# 2-Phenylpropionic acid

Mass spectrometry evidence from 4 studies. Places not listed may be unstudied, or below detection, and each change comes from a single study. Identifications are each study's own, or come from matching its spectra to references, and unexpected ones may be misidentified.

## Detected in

• blood serum (Homo sapiens) — 1 study
• feces (Homo sapiens) — 1 study
• feces (Mus musculus) — 1 study
• feces (Mus musculus with Limosilactobacillus reuteri) — 1 study
• extensor digitorum longus muscle (Mus musculus) — 1 study
• blood serum (Mus musculus) — 1 study
• soleus muscle (Mus musculus) — 1 study